# Equus caballus Tripeptidyl peptidase 1 (TPP1)

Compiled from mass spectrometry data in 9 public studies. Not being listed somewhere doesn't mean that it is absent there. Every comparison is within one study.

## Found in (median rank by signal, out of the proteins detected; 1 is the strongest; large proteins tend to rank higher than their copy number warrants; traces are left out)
* seminal plasma; #100 of 550 (1 study)
* superficial digital flexor tendon; #290 of 4600 (1 study)
* uterine fluid; #85 of 360 (1 study)
* deep digital flexor tendon; #310 of 3900 (1 study)
* common digital extensor tendon; #320 of 3800 (1 study)
* endometrium; #380 of 2000 (1 study)
* yolk sac fluid; #360 of 660 (1 study)
* articular cartilage; #900 of 3000 (1 study)
* left ventricle; #1000 of 3600 (2 studies, 820 to 1200)
* right ventricle; #1200 of 4600 (1 study)
* right atrium; #1200 of 3900 (2 studies, 1100 to 1400)
* left atrium; #1200 of 3100 (3 studies, 400 to 1300)
* myofibroblasts; #1700 of 3200 (1 study)